## Trypanosoma cruzi Tc00.1047053507209.10 (Small nuclear ribonucleoprotein protein, putative)

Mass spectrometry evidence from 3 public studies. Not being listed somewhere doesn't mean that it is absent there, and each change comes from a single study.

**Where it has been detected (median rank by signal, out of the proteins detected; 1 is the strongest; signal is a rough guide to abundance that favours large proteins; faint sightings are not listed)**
- epimastigotes  rank 1200 of 7500 (1 study)
- amastigotes  rank 1600 of 4700 (1 study)
- trypomastigotes  rank 1500 of 3400 (1 study)
- cultured cells  rank 1100 of 1900 (1 study)
- cultured cells (Trypanosoma cruzi with Rattus norvegicus)  rank 1500 of 3100 (1 study)
- cultured cells  rank 1700 of 2600 (2 studies, 1300 to 2000)

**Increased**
- metacyclic trypomastigotes vs epimastigotes — Trypanosoma cruzi Sylvio X10 metacyclic trypomastigotes purified from culture vs Trypanosoma cruzi Sylvio X10 epimastigotes from axenic culture — 1.5-fold (n=4)
- amastigotes vs epimastigotes — Trypanosoma cruzi Sylvio X10 amastigotes purified from infected H9-C2 cardiomyocyte cultures vs Trypanosoma cruzi Sylvio X10 epimastigotes from axenic culture — 2.4-fold (n=4)